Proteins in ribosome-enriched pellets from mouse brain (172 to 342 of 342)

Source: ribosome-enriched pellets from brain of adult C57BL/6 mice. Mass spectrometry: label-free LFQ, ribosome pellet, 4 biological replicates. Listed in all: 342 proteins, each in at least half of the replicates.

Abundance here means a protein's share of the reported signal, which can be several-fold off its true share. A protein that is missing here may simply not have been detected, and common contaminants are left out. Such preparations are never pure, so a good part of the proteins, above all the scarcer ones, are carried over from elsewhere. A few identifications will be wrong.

{"gene name": "Snrpd3", "description": "Small nuclear ribonucleoprotein Sm D3", "amount (ppm)": 1200, "found in": "3/4", "annotated in": "cytoplasm and cytosol"}
{"gene name": "H3-3a/H3c2/H3c1/…", "description": "Histone H3.3", "amount (ppm)": 1200, "found in": "2/4", "annotated in": "nucleus and chromosome"}
{"gene name": "Ddx17", "description": "Probable ATP-dependent RNA helicase DDX17", "amount (ppm)": 1100, "found in": "3/4", "annotated in": "nucleus and nucleolus"}
{"gene name": "Crmp1", "description": "Dihydropyrimidinase-related protein 1", "amount (ppm)": 1100, "found in": "3/4", "annotated in": "cytoplasm and cytoskeleton"}
{"gene name": "Pygb", "description": "Glycogen phosphorylase, brain form", "amount (ppm)": 1100, "found in": "3/4", "annotated in": ""}
{"gene name": "Rpl26", "description": "Large ribosomal subunit protein uL24", "amount (ppm)": 1100, "found in": "4/4", "annotated in": "cytoplasm"}
{"gene name": "Uchl1", "description": "Ubiquitin carboxyl-terminal hydrolase isozyme L1", "amount (ppm)": 1100, "found in": "3/4", "annotated in": "cytoplasm and endoplasmic reticulum"}
{"gene name": "Ssb", "description": "Lupus La protein homolog", "amount (ppm)": 1100, "found in": "3/4", "annotated in": "nucleus"}
{"gene name": "Fmr1", "description": "Fragile X messenger ribonucleoprotein 1", "amount (ppm)": 1100, "found in": "3/4", "annotated in": "cytoplasm and cytoplasmic ribonucleoprotein granule"}
{"gene name": "Alyref/Alyref2", "description": "THO complex subunit 4", "amount (ppm)": 1100, "found in": "3/4", "annotated in": "nucleus and cytoplasm"}
{"gene name": "Pgam1", "description": "Phosphoglycerate mutase 1", "amount (ppm)": 1000, "found in": "3/4", "annotated in": ""}
{"gene name": "Naca", "description": "Nascent polypeptide-associated complex subunit alpha, muscle-specific form", "amount (ppm)": 1000, "found in": "4/4", "annotated in": "cytoplasm and nucleus"}
{"gene name": "Fxr2", "description": "RNA-binding protein FXR2", "amount (ppm)": 1000, "found in": "3/4", "annotated in": "cytoplasm and cytoplasmic ribonucleoprotein granule"}
{"gene name": "Atp1b1", "description": "Sodium/potassium-transporting ATPase subunit beta-1", "amount (ppm)": 970, "found in": "4/4", "annotated in": "cell membrane and apical cell membrane"}
{"gene name": "Gstp1/Gstp2", "description": "Glutathione S-transferase P 1", "amount (ppm)": 970, "found in": "4/4", "annotated in": "cytoplasm and mitochondrion"}
{"gene name": "Ddx6", "description": "Probable ATP-dependent RNA helicase DDX6", "amount (ppm)": 970, "found in": "3/4", "annotated in": "cytoplasm and p-body"}
{"gene name": "Gda", "description": "Guanine deaminase", "amount (ppm)": 960, "found in": "3/4", "annotated in": ""}
{"gene name": "Hnrnpab", "description": "Heterogeneous nuclear ribonucleoprotein A/B", "amount (ppm)": 960, "found in": "3/4", "annotated in": "nucleus and cytoplasm"}
{"gene name": "Septin7", "description": "Septin-7", "amount (ppm)": 960, "found in": "3/4", "annotated in": "cytoplasm and chromosome"}
{"gene name": "Srsf3", "description": "Serine/arginine-rich splicing factor 3", "amount (ppm)": 920, "found in": "4/4", "annotated in": "nucleus and cytoplasm"}
{"gene name": "Snap91", "description": "Clathrin coat assembly protein AP180", "amount (ppm)": 900, "found in": "4/4", "annotated in": "cell membrane and membrane"}
{"gene name": "Myh10", "description": "Myosin-10", "amount (ppm)": 900, "found in": "3/4", "annotated in": "cell projection and lamellipodium"}
{"gene name": "Eef1g", "description": "Elongation factor 1-gamma", "amount (ppm)": 890, "found in": "3/4", "annotated in": ""}
{"gene name": "Huwe1", "description": "E3 ubiquitin-protein ligase HUWE1", "amount (ppm)": 890, "found in": "2/4", "annotated in": "cytoplasm and nucleus"}
{"gene name": "Rpl27a", "description": "Large ribosomal subunit protein uL15", "amount (ppm)": 870, "found in": "2/4", "annotated in": "cytoplasm"}
{"gene name": "Tkt", "description": "Transketolase", "amount (ppm)": 860, "found in": "4/4", "annotated in": ""}
{"gene name": "Ap2m1", "description": "AP-2 complex subunit mu", "amount (ppm)": 860, "found in": "3/4", "annotated in": "cell membrane and membrane"}
{"gene name": "Pgk1", "description": "Phosphoglycerate kinase 1", "amount (ppm)": 840, "found in": "3/4", "annotated in": "cytoplasm and cytosol"}
{"gene name": "C1qa", "description": "Complement C1q subcomponent subunit A", "amount (ppm)": 840, "found in": "2/4", "annotated in": "secreted and cell surface"}
{"gene name": "Elavl3", "description": "ELAV-like protein 3", "amount (ppm)": 820, "found in": "2/4", "annotated in": ""}
{"gene name": "Eef1d", "description": "Elongation factor 1-delta", "amount (ppm)": 790, "found in": "4/4", "annotated in": "nucleus"}
{"gene name": "Usp10", "description": "Ubiquitin carboxyl-terminal hydrolase 10", "amount (ppm)": 780, "found in": "4/4", "annotated in": "cytoplasm and nucleus"}
{"gene name": "Snrpd1", "description": "Small nuclear ribonucleoprotein Sm D1", "amount (ppm)": 780, "found in": "2/4", "annotated in": "cytoplasm and cytosol"}
{"gene name": "Acly", "description": "ATP-citrate synthase", "amount (ppm)": 780, "found in": "3/4", "annotated in": "cytoplasm and cytosol"}
{"gene name": "Gstm1", "description": "Glutathione S-transferase Mu 1", "amount (ppm)": 780, "found in": "3/4", "annotated in": "cytoplasm"}
{"gene name": "Zfr", "description": "Zinc finger RNA-binding protein", "amount (ppm)": 740, "found in": "2/4", "annotated in": "nucleus and cytoplasm"}
{"gene name": "Rps26", "description": "Small ribosomal subunit protein eS26", "amount (ppm)": 730, "found in": "2/4", "annotated in": "cytoplasm and cytosol"}
{"gene name": "Cct5", "description": "T-complex protein 1 subunit epsilon", "amount (ppm)": 720, "found in": "3/4", "annotated in": "cytoplasm and cytoskeleton"}
{"gene name": "Cs", "description": "Citrate synthase, mitochondrial", "amount (ppm)": 720, "found in": "2/4", "annotated in": "mitochondrion"}
{"gene name": "Hsp90aa1", "description": "Heat shock protein HSP 90-alpha", "amount (ppm)": 720, "found in": "3/4", "annotated in": "nucleus and cytoplasm"}
{"gene name": "Aak1", "description": "AP2-associated protein kinase 1", "amount (ppm)": 700, "found in": "3/4", "annotated in": "cell membrane and membrane"}
{"gene name": "Pfkm", "description": "ATP-dependent 6-phosphofructokinase, muscle type", "amount (ppm)": 700, "found in": "3/4", "annotated in": "cytoplasm and cell projection"}
{"gene name": "Eprs1", "description": "Bifunctional glutamate/proline--tRNA ligase", "amount (ppm)": 700, "found in": "3/4", "annotated in": "cytoplasm and cytosol"}
{"gene name": "Nmt1", "description": "Glycylpeptide N-tetradecanoyltransferase 1", "amount (ppm)": 690, "found in": "3/4", "annotated in": "cytoplasm and cytosol"}
{"gene name": "Mbp", "description": "Myelin basic protein", "amount (ppm)": 670, "found in": "3/4", "annotated in": "myelin membrane and cytoplasm"}
{"gene name": "Cntn1", "description": "Contactin-1", "amount (ppm)": 660, "found in": "3/4", "annotated in": "cell membrane"}
{"gene name": "Sfpq", "description": "Splicing factor, proline- and glutamine-rich", "amount (ppm)": 640, "found in": "2/4", "annotated in": "nucleus and cytoplasm"}
{"gene name": "G3bp1", "description": "Ras GTPase-activating protein-binding protein 1", "amount (ppm)": 640, "found in": "2/4", "annotated in": "cytoplasm and cytosol"}
{"gene name": "Ywhab", "description": "14-3-3 protein beta/alpha", "amount (ppm)": 640, "found in": "2/4", "annotated in": "cytoplasm and melanosome"}
{"gene name": "Hnrnpul2", "description": "Heterogeneous nuclear ribonucleoprotein U-like protein 2", "amount (ppm)": 630, "found in": "4/4", "annotated in": "nucleus"}
{"gene name": "Psmb4", "description": "Proteasome subunit beta type-4", "amount (ppm)": 630, "found in": "3/4", "annotated in": "cytoplasm and nucleus"}
{"gene name": "RTRAF", "description": "RNA transcription, translation and transport factor protein", "amount (ppm)": 620, "found in": "3/4", "annotated in": "nucleus and cytoplasm"}
{"gene name": "Dctn2", "description": "Dynactin subunit 2", "amount (ppm)": 620, "found in": "3/4", "annotated in": "cytoplasm and cytoskeleton"}
{"gene name": "Actr1a", "description": "Alpha-centractin", "amount (ppm)": 620, "found in": "2/4", "annotated in": "cytoplasm and cytoskeleton"}
{"gene name": "Cct2", "description": "T-complex protein 1 subunit beta", "amount (ppm)": 610, "found in": "4/4", "annotated in": "cytoplasm"}
{"gene name": "Ywhah", "description": "14-3-3 protein eta", "amount (ppm)": 600, "found in": "3/4", "annotated in": "cytoplasm"}
{"gene name": "Psd3", "description": "PH and SEC7 domain-containing protein 3", "amount (ppm)": 600, "found in": "3/4", "annotated in": "cell membrane and cell projection"}
{"gene name": "Rpl32", "description": "Large ribosomal subunit protein eL32", "amount (ppm)": 590, "found in": "2/4", "annotated in": "cytoplasm"}
{"gene name": "Psmb6", "description": "Proteasome subunit beta type-6", "amount (ppm)": 590, "found in": "3/4", "annotated in": "cytoplasm and nucleus"}
{"gene name": "Eif3a", "description": "Eukaryotic translation initiation factor 3 subunit A", "amount (ppm)": 590, "found in": "2/4", "annotated in": "cytoplasm and cytoskeleton"}
{"gene name": "Vim", "description": "Vimentin", "amount (ppm)": 590, "found in": "3/4", "annotated in": "cytoplasm and cytoskeleton"}
{"gene name": "Pebp1", "description": "Phosphatidylethanolamine-binding protein 1", "amount (ppm)": 570, "found in": "3/4", "annotated in": "cytoplasm"}
{"gene name": "Cct4", "description": "T-complex protein 1 subunit delta", "amount (ppm)": 570, "found in": "3/4", "annotated in": "cytoplasm and melanosome"}
{"gene name": "Prdx2", "description": "Peroxiredoxin-2", "amount (ppm)": 570, "found in": "3/4", "annotated in": "cytoplasm"}
{"gene name": "Raly", "description": "RNA-binding protein Raly", "amount (ppm)": 570, "found in": "3/4", "annotated in": "nucleus"}
{"gene name": "Atp6v1h", "description": "V-type proton ATPase subunit H", "amount (ppm)": 560, "found in": "3/4", "annotated in": "cytoplasmic vesicle and clathrin-coated vesicle membrane"}
{"gene name": "Mdh1", "description": "Malate dehydrogenase, cytoplasmic", "amount (ppm)": 560, "found in": "2/4", "annotated in": "cytoplasm and cytosol"}
{"gene name": "Cct6a", "description": "T-complex protein 1 subunit zeta", "amount (ppm)": 550, "found in": "3/4", "annotated in": "cytoplasm"}
{"gene name": "Khdrbs3", "description": "KH domain-containing, RNA-binding, signal transduction-associated protein 3", "amount (ppm)": 540, "found in": "2/4", "annotated in": "nucleus"}
{"gene name": "Cltb", "description": "Clathrin light chain B", "amount (ppm)": 530, "found in": "3/4", "annotated in": "cytoplasmic vesicle membrane and membrane"}
{"gene name": "Sugp2", "description": "SURP and G-patch domain-containing protein 2", "amount (ppm)": 520, "found in": "2/4", "annotated in": "nucleus"}
{"gene name": "Yars1", "description": "Tyrosine--tRNA ligase, cytoplasmic", "amount (ppm)": 510, "found in": "3/4", "annotated in": "cytoplasm and nucleus"}
{"gene name": "Hsp90b1", "description": "Endoplasmin", "amount (ppm)": 510, "found in": "2/4", "annotated in": "endoplasmic reticulum and sarcoplasmic reticulum lumen"}
{"gene name": "Stxbp1", "description": "Syntaxin-binding protein 1", "amount (ppm)": 500, "found in": "2/4", "annotated in": "cytoplasm and cytosol"}
{"gene name": "Add2", "description": "Beta-adducin", "amount (ppm)": 490, "found in": "3/4", "annotated in": "cytoplasm and cytoskeleton"}
{"gene name": "Tppp", "description": "Tubulin polymerization-promoting protein", "amount (ppm)": 490, "found in": "3/4", "annotated in": "Golgi and cytoplasm"}
{"gene name": "Tcp1", "description": "T-complex protein 1 subunit alpha", "amount (ppm)": 490, "found in": "3/4", "annotated in": "cytoplasm and cytosol"}
{"gene name": "Ap2b1", "description": "AP-2 complex subunit beta", "amount (ppm)": 480, "found in": "3/4", "annotated in": "cell membrane and membrane"}
{"gene name": "Eif3d", "description": "Eukaryotic translation initiation factor 3 subunit D", "amount (ppm)": 480, "found in": "3/4", "annotated in": "cytoplasm"}
{"gene name": "Eif3b", "description": "Eukaryotic translation initiation factor 3 subunit B", "amount (ppm)": 480, "found in": "2/4", "annotated in": "cytoplasm and stress granule"}
{"gene name": "Gigyf2", "description": "GRB10-interacting GYF protein 2", "amount (ppm)": 470, "found in": "2/4", "annotated in": ""}
{"gene name": "Habp4", "description": "Intracellular hyaluronan-binding protein 4", "amount (ppm)": 460, "found in": "2/4", "annotated in": "nucleus and cytoplasm"}
{"gene name": "Atp6v0a1", "description": "V-type proton ATPase 116 kDa subunit a 1", "amount (ppm)": 450, "found in": "2/4", "annotated in": "cytoplasmic vesicle and clathrin-coated vesicle membrane"}
{"gene name": "Capza2", "description": "F-actin-capping protein subunit alpha-2", "amount (ppm)": 450, "found in": "3/4", "annotated in": ""}
{"gene name": "Sptbn2", "description": "Protein Sptbn2", "amount (ppm)": 440, "found in": "2/4", "annotated in": ""}
{"gene name": "Prdx4", "description": "Peroxiredoxin-4", "amount (ppm)": 440, "found in": "3/4", "annotated in": "cytoplasm and endoplasmic reticulum"}
{"gene name": "Rpl36", "description": "Large ribosomal subunit protein eL36", "amount (ppm)": 430, "found in": "2/4", "annotated in": "cytoplasm and cytosol"}
{"gene name": "Fxr1", "description": "RNA-binding protein FXR1", "amount (ppm)": 420, "found in": "2/4", "annotated in": "cytoplasm and cytoplasmic ribonucleoprotein granule"}
{"gene name": "Dnm1l", "description": "Dynamin-1-like protein", "amount (ppm)": 420, "found in": "2/4", "annotated in": "cytoplasm and cytosol"}
{"gene name": "Syngr1", "description": "Synaptogyrin-1", "amount (ppm)": 410, "found in": "3/4", "annotated in": "cytoplasmic vesicle and secretory vesicle"}
{"gene name": "Atxn2", "description": "Ataxin-2", "amount (ppm)": 410, "found in": "2/4", "annotated in": "cytoplasm"}
{"gene name": "Eif3l", "description": "Eukaryotic translation initiation factor 3 subunit L", "amount (ppm)": 410, "found in": "2/4", "annotated in": "cytoplasm"}
{"gene name": "Psma6", "description": "Proteasome subunit alpha type-6", "amount (ppm)": 400, "found in": "2/4", "annotated in": "cytoplasm and nucleus"}
{"gene name": "Ap2a2", "description": "AP-2 complex subunit alpha-2", "amount (ppm)": 400, "found in": "3/4", "annotated in": "cell membrane and membrane"}
{"gene name": "Tmsb4x", "description": "Thymosin beta-4", "amount (ppm)": 390, "found in": "2/4", "annotated in": "cytoplasm and cytoskeleton"}
{"gene name": "Vamp3/Vamp2", "description": "Vesicle-associated membrane protein 3", "amount (ppm)": 380, "found in": "2/4", "annotated in": "early endosome membrane and recycling endosome membrane"}
{"gene name": "Rbm14", "description": "RNA-binding protein 14", "amount (ppm)": 380, "found in": "2/4", "annotated in": "nucleus and nucleolus"}
{"gene name": "Rab2a", "description": "Ras-related protein Rab-2A", "amount (ppm)": 380, "found in": "3/4", "annotated in": "endoplasmic reticulum and melanosome"}
{"gene name": "Ilf3", "description": "Interleukin enhancer-binding factor 3", "amount (ppm)": 360, "found in": "2/4", "annotated in": "nucleus and nucleolus"}
{"gene name": "Larp1", "description": "La-related protein 1", "amount (ppm)": 360, "found in": "2/4", "annotated in": "cytoplasm and cytoplasmic granule"}
{"gene name": "Ptbp1", "description": "Polypyrimidine tract-binding protein 1", "amount (ppm)": 360, "found in": "2/4", "annotated in": "nucleus"}
{"gene name": "Rtn1", "description": "Reticulon-1", "amount (ppm)": 360, "found in": "2/4", "annotated in": "endoplasmic reticulum and Golgi"}
{"gene name": "Myl6", "description": "Myosin light polypeptide 6", "amount (ppm)": 360, "found in": "3/4", "annotated in": ""}
{"gene name": "Ncan", "description": "Neurocan core protein", "amount (ppm)": 350, "found in": "2/4", "annotated in": "secreted"}
{"gene name": "Ylpm1", "description": "YLP motif-containing protein 1", "amount (ppm)": 340, "found in": "2/4", "annotated in": ""}
{"gene name": "Nova1", "description": "RNA-binding protein Nova-1", "amount (ppm)": 340, "found in": "2/4", "annotated in": "nucleus"}
{"gene name": "Ldha", "description": "L-lactate dehydrogenase A chain", "amount (ppm)": 330, "found in": "2/4", "annotated in": "cytoplasm"}
{"gene name": "Dync1li1", "description": "Cytoplasmic dynein 1 light intermediate chain 1", "amount (ppm)": 330, "found in": "3/4", "annotated in": "cytoplasm and chromosome"}
{"gene name": "Rab7a", "description": "Ras-related protein Rab-7a", "amount (ppm)": 330, "found in": "3/4", "annotated in": "cytoplasmic vesicle and phagosome membrane"}
{"gene name": "Eif3i", "description": "Eukaryotic translation initiation factor 3 subunit I", "amount (ppm)": 330, "found in": "2/4", "annotated in": "cytoplasm"}
{"gene name": "Puf60", "description": "Poly(U)-binding-splicing factor PUF60", "amount (ppm)": 320, "found in": "3/4", "annotated in": "nucleus"}
{"gene name": "Rpl18a", "description": "Large ribosomal subunit protein eL20", "amount (ppm)": 320, "found in": "2/4", "annotated in": "cytoplasm"}
{"gene name": "Srrm2", "description": "Serine/arginine repetitive matrix protein 2", "amount (ppm)": 310, "found in": "3/4", "annotated in": "nucleus"}
{"gene name": "Syt1", "description": "Synaptotagmin-1", "amount (ppm)": 310, "found in": "2/4", "annotated in": "cytoplasmic vesicle and secretory vesicle membrane"}
{"gene name": "Dctn1", "description": "Dynactin subunit 1", "amount (ppm)": 310, "found in": "2/4", "annotated in": "cytoplasm and cytoskeleton"}
{"gene name": "Eif3e", "description": "Eukaryotic translation initiation factor 3 subunit E", "amount (ppm)": 300, "found in": "2/4", "annotated in": "cytoplasm and nucleus"}
{"gene name": "Pdia3", "description": "Protein disulfide-isomerase A3", "amount (ppm)": 300, "found in": "2/4", "annotated in": "endoplasmic reticulum and melanosome"}
{"gene name": "Eif3h", "description": "Eukaryotic translation initiation factor 3 subunit H", "amount (ppm)": 290, "found in": "2/4", "annotated in": "cytoplasm"}
{"gene name": "Celf2", "description": "CUGBP Elav-like family member 2", "amount (ppm)": 280, "found in": "2/4", "annotated in": "nucleus and cytoplasm"}
{"gene name": "Hnrnph3", "description": "MCG11326, isoform CRA_b", "amount (ppm)": 280, "found in": "2/4", "annotated in": ""}
{"gene name": "Fh", "description": "Fumarate hydratase, mitochondrial", "amount (ppm)": 270, "found in": "2/4", "annotated in": "mitochondrion and cytoplasm"}
{"gene name": "Ppp1r7", "description": "Protein phosphatase 1 regulatory subunit 7", "amount (ppm)": 270, "found in": "2/4", "annotated in": "nucleus"}
{"gene name": "Myl9/Myl12b", "description": "Myosin regulatory light polypeptide 9", "amount (ppm)": 270, "found in": "3/4", "annotated in": "cytoplasm and cytoskeleton"}
{"gene name": "Ccar2", "description": "Cell cycle and apoptosis regulator protein 2", "amount (ppm)": 260, "found in": "2/4", "annotated in": "nucleus and cytoplasm"}
{"gene name": "Eif3f", "description": "Eukaryotic translation initiation factor 3 subunit F", "amount (ppm)": 250, "found in": "2/4", "annotated in": "cytoplasm"}
{"gene name": "Actr1b", "description": "Beta-centractin", "amount (ppm)": 250, "found in": "2/4", "annotated in": "cytoplasm and cytoskeleton"}
{"gene name": "Bclaf1", "description": "Bcl-2-associated transcription factor 1", "amount (ppm)": 250, "found in": "2/4", "annotated in": "cytoplasm and nucleus"}
{"gene name": "Psma3", "description": "Proteasome subunit alpha type-3", "amount (ppm)": 240, "found in": "2/4", "annotated in": "cytoplasm and nucleus"}
{"gene name": "Eif2s1", "description": "Eukaryotic translation initiation factor 2 subunit 1", "amount (ppm)": 240, "found in": "2/4", "annotated in": "cytoplasm and stress granule"}
{"gene name": "Impa1", "description": "Inositol monophosphatase 1", "amount (ppm)": 240, "found in": "2/4", "annotated in": "cytoplasm"}
{"gene name": "Ppp2r2a/Ppp2r2b/Ppp2r2c/…", "description": "Serine/threonine-protein phosphatase 2A 55 kDa regulatory subunit B alpha isoform", "amount (ppm)": 230, "found in": "3/4", "annotated in": ""}
{"gene name": "Mars1", "description": "Methionine--tRNA ligase, cytoplasmic", "amount (ppm)": 220, "found in": "2/4", "annotated in": "cytoplasm and cytosol"}
{"gene name": "Psma4", "description": "Proteasome subunit alpha type-4", "amount (ppm)": 220, "found in": "2/4", "annotated in": "cytoplasm and nucleus"}
{"gene name": "Snrpf", "description": "Small nuclear ribonucleoprotein F", "amount (ppm)": 210, "found in": "2/4", "annotated in": "cytoplasm and cytosol"}
{"gene name": "Snrnp200", "description": "U5 small nuclear ribonucleoprotein 200 kDa helicase", "amount (ppm)": 210, "found in": "2/4", "annotated in": "nucleus"}
{"gene name": "Ppp2r1a", "description": "Serine/threonine-protein phosphatase 2A 65 kDa regulatory subunit A alpha isoform", "amount (ppm)": 210, "found in": "2/4", "annotated in": "cytoplasm and nucleus"}
{"gene name": "Gdi2", "description": "Rab GDP dissociation inhibitor beta", "amount (ppm)": 210, "found in": "2/4", "annotated in": "cytoplasm and membrane"}
{"gene name": "Celf1", "description": "CUGBP Elav-like family member 1", "amount (ppm)": 200, "found in": "2/4", "annotated in": "nucleus and cytoplasm"}
{"gene name": "Cct7", "description": "T-complex protein 1 subunit eta", "amount (ppm)": 200, "found in": "2/4", "annotated in": "cytoplasm"}
{"gene name": "Srsf1", "description": "Serine/arginine-rich splicing factor 1", "amount (ppm)": 190, "found in": "2/4", "annotated in": "cytoplasm and nucleus"}
{"gene name": "Arpc3", "description": "Actin-related protein 2/3 complex subunit 3", "amount (ppm)": 190, "found in": "2/4", "annotated in": "cytoplasm and cytoskeleton"}
{"gene name": "Tpt1", "description": "Translationally-controlled tumor protein", "amount (ppm)": 190, "found in": "2/4", "annotated in": "cytoplasm"}
{"gene name": "Znf326", "description": "DBIRD complex subunit ZNF326", "amount (ppm)": 190, "found in": "2/4", "annotated in": "nucleus"}
{"gene name": "Prpf8", "description": "Pre-mRNA-processing-splicing factor 8", "amount (ppm)": 180, "found in": "2/4", "annotated in": "nucleus"}
{"gene name": "Mdh2", "description": "Malate dehydrogenase, mitochondrial", "amount (ppm)": 160, "found in": "3/4", "annotated in": "mitochondrion"}
{"gene name": "Dhx30", "description": "ATP-dependent RNA helicase DHX30", "amount (ppm)": 160, "found in": "2/4", "annotated in": "cytoplasm and mitochondrion"}
{"gene name": "Prkar2b", "description": "cAMP-dependent protein kinase type II-beta regulatory subunit", "amount (ppm)": 150, "found in": "2/4", "annotated in": "cytoplasm and cell membrane"}
{"gene name": "Eif4g2", "description": "Eukaryotic translation initiation factor 4 gamma 2", "amount (ppm)": 140, "found in": "2/4", "annotated in": ""}
{"gene name": "Kpnb1", "description": "Importin subunit beta-1", "amount (ppm)": 140, "found in": "2/4", "annotated in": "cytoplasm and nucleus"}
{"gene name": "Nme1", "description": "Nucleoside diphosphate kinase A", "amount (ppm)": 140, "found in": "2/4", "annotated in": "cytoplasm and nucleus"}
{"gene name": "Psma7/Psma8", "description": "Proteasome subunit alpha type-7", "amount (ppm)": 130, "found in": "2/4", "annotated in": "cytoplasm and nucleus"}
{"gene name": "Srrt", "description": "Serrate RNA effector molecule homolog", "amount (ppm)": 130, "found in": "2/4", "annotated in": "nucleus and nucleoplasm"}
{"gene name": "Ddx39b/Ddx39a", "description": "Spliceosome RNA helicase Ddx39b", "amount (ppm)": 130, "found in": "2/4", "annotated in": "nucleus and cytoplasm"}
{"gene name": "Dars1", "description": "Aspartate--tRNA ligase, cytoplasmic", "amount (ppm)": 120, "found in": "2/4", "annotated in": "cytoplasm"}
{"gene name": "Prdx5", "description": "Peroxiredoxin-5, mitochondrial", "amount (ppm)": 120, "found in": "2/4", "annotated in": "mitochondrion and cytoplasm"}
{"gene name": "Trim28", "description": "Transcription intermediary factor 1-beta", "amount (ppm)": 120, "found in": "2/4", "annotated in": "nucleus"}
{"gene name": "Eef1b", "description": "Elongation factor 1-beta", "amount (ppm)": 110, "found in": "2/4", "annotated in": ""}
{"gene name": "Ca2", "description": "Carbonic anhydrase 2", "amount (ppm)": 110, "found in": "2/4", "annotated in": "cytoplasm and cell membrane"}
{"gene name": "Aimp1", "description": "Aminoacyl tRNA synthase complex-interacting multifunctional protein 1", "amount (ppm)": 110, "found in": "2/4", "annotated in": "nucleus and cytoplasm"}
{"gene name": "Psma1", "description": "Proteasome subunit alpha type-1", "amount (ppm)": 96, "found in": "2/4", "annotated in": "cytoplasm and nucleus"}
{"gene name": "Sf3b2", "description": "Splicing factor 3B subunit 2", "amount (ppm)": 94, "found in": "2/4", "annotated in": "nucleus"}
{"gene name": "Eif4b", "description": "Eukaryotic translation initiation factor 4B", "amount (ppm)": 94, "found in": "2/4", "annotated in": ""}
{"gene name": "Mthfd1", "description": "C-1-tetrahydrofolate synthase, cytoplasmic", "amount (ppm)": 88, "found in": "2/4", "annotated in": "cytoplasm"}
{"gene name": "Pcbp3", "description": "Poly(rC)-binding protein 3", "amount (ppm)": 82, "found in": "2/4", "annotated in": "cytoplasm"}
{"gene name": "Farsa", "description": "Phenylalanine--tRNA ligase alpha subunit", "amount (ppm)": 73, "found in": "2/4", "annotated in": "cytoplasm"}
{"gene name": "Pdhb", "description": "Pyruvate dehydrogenase E1 component subunit beta, mitochondrial", "amount (ppm)": 73, "found in": "2/4", "annotated in": "mitochondrion"}
{"gene name": "Snrpe", "description": "Small nuclear ribonucleoprotein E", "amount (ppm)": 72, "found in": "2/4", "annotated in": "cytoplasm and cytosol"}
{"gene name": "Sf3a2", "description": "Splicing factor 3A subunit 2", "amount (ppm)": 72, "found in": "2/4", "annotated in": "nucleus"}
{"gene name": "Rtn4", "description": "Reticulon-4", "amount (ppm)": 64, "found in": "2/4", "annotated in": "endoplasmic reticulum and cell membrane"}
{"gene name": "Sh3gl2", "description": "Endophilin-A1", "amount (ppm)": 63, "found in": "2/4", "annotated in": "cytoplasm and membrane"}
{"gene name": "Ahcyl2/Ahcyl1", "description": "Putative adenosylhomocysteinase 3", "amount (ppm)": 56, "found in": "2/4", "annotated in": "cytoplasm and microsome"}